**Anti-RhD monoclonal T125 gamma1 heavy chain (Q5EFE5), Homo sapiens**

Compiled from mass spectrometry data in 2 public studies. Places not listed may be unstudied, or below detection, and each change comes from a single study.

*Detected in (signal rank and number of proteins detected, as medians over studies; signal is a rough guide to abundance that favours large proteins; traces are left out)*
salivary gland stone  #130 of 260 (1 study)
breast  #4900 of 7300 (1 study)

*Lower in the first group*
triple-negative breast tumor vs matched adjacent non-tumor tissue, in surgically resected breast tissue from patients with triple-negative breast cancer: 1.8× (n=9)